# Eicosanoids in tumor-adjacent colon of Pirc rats fed high-dose TP-252 with naproxen versus control diet

Pirc rats carry an Apc mutation and develop intestinal tumors like patients with familial adenomatous polyposis. Males were fed either the control AIN-93G diet or a diet combining high-dose TP-252 (a chemically stabilized form of eicosapentaenoic acid, 3% EPA) with 200 ppm of the cyclooxygenase inhibitor naproxen for 20 weeks. Oxylipins were profiled in full-thickness normal-looking colon next to tumors.

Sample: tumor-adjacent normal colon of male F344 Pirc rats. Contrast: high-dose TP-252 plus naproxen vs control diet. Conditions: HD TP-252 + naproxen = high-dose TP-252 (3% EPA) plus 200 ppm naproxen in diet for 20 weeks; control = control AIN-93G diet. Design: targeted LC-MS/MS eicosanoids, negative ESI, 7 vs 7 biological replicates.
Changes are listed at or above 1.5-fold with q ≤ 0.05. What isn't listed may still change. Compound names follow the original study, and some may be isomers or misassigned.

Of 87 compounds tested, 13 were higher and 48 lower in “HD TP-252 + naproxen” than in “control”.

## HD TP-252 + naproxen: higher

| metabolite | fold | consistent replicates |
| --- | --- | --- |
| 5-HEPE | 34× | 7/7 |
| 9-HEPE | 25× | 7/7 |
| 8-HEPE | 21× | 7/7 |
| 12-HEPE | 19× | 7/7 |
| 17(18)-EpETE | 12× | 7/7 |
| 18-HEPE | 11× | 7/7 |
| 15(S)-HEPE | 11× | 7/7 |
| 11-HEPE | 9.4× | 7/7 |
| PGE3 | 8.4× | 7/7 |
| TXB3 | 3.5× | 7/7 |
| PGD3 | 1.8× | 4/4 |

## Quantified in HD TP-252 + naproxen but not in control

| name | replicates detected |
| --- | --- |
| 11(12)-EpETE | 7/7 |
| PGF3a | 6/7 |

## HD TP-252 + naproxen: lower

| compound | fold | consistent replicates |
| --- | --- | --- |
| PGJ2 | 25× | 7/7 |
| Prostaglandin A2 | 21× | 7/7 |
| Bicyclo-PGE2 | 17× | 4/4 |
| PGD2 | 14× | 7/7 |
| 15-keto PGE2 | 13× | 7/7 |
| 13,14-Dihydro-15-keto PGE2 | 13× | 7/7 |
| 13,14-Dihydro-15-keto PGD2 | 11× | 3/3 |
| PGE1 | 9.6× | 6/6 |
| 15-Deoxy-delta12,14-prostaglandin J2 | 9.2× | 2/2 |
| LTB4 | 6.2× | 7/7 |
| TXB2 | 5.9× | 4/4 |
| 15-keto PGF2alpha | 5.8× | 7/7 |
| 14,15-DiHETrE | 5.7× | 7/7 |
| 8-HETE | 5.3× | 7/7 |
| 13,14-Dihydro-15-keto PGF2alpha | 5.3× | 2/2 |
| 11(R)-HEDE | 5.2× | 7/7 |
| 11,12-DiHETrE | 4.9× | 7/7 |
| PGE2 | 4.8× | 7/7 |
| 5-HETE | 4.7× | 7/7 |
| LXA4 | 4.7× | 2/2 |
| 11-dehydro TXB2 | 4.1× | 4/4 |
| 9-HETE | 4× | 7/7 |
| 13-HDoHE | 3.9× | 7/7 |
| 13,14-Dihydro-15-keto PGE1 | 3.8× | 5/5 |
| 15-OxoETE | 3.7× | 7/7 |
| 15(S)-HEDE | 3.5× | 7/7 |
| 14(15)-EpETrE | 3.3× | 6/6 |
| 15-HETE | 3.2× | 7/7 |
| 5(6)-EpETrE | 3.1× | 7/7 |
| 11-HETE | 3.1× | 7/7 |
| tetranor-12-HETE | 3.1× | 5/5 |
| PGF2a | 2.9× | 7/7 |
| 12-HETE | 2.6× | 7/7 |
| 14(15)-EpETE | 2.5× | 2/2 |
| Resolvin D6 | 2.5× | 2/2 |
| 5,6-DiHETrE | 2.4× | 7/7 |
| 16-HDoHE | 2.3× | 7/7 |
| 8-HETrE | 2.1× | 7/7 |
| 14-HDoHE | 2.1× | 7/7 |
| 20-HDoHE | 1.9× | 7/7 |
| 11(12)-EpETrE | 1.9× | 6/7 |
| 13-HODE | 1.9× | 7/7 |
| 17-HDoHE | 1.9× | 7/7 |
| 10-HDoHE | 1.8× | 7/7 |
| 7-HDoHE | 1.8× | 7/7 |
| 12-HHTrE | 1.8× | 7/7 |
| PGF1a | 1.7× | 6/6 |

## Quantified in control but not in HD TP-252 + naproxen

| metabolite | replicates detected |
| --- | --- |
| Protectin D1 n-3 DPA | 6/7 |

The profile shows both interventions. EPA-derived HEPEs, 17(18)-EpETE and the 3-series prostanoids rose, and 11(12)-EpETE and PGF3a were detected only with treatment. Arachidonic acid-derived prostanoids fell against the control diet, with PGJ2 down 25-fold and PGA2 down 21-fold, while LTB4, HETEs and DiHETrEs also declined.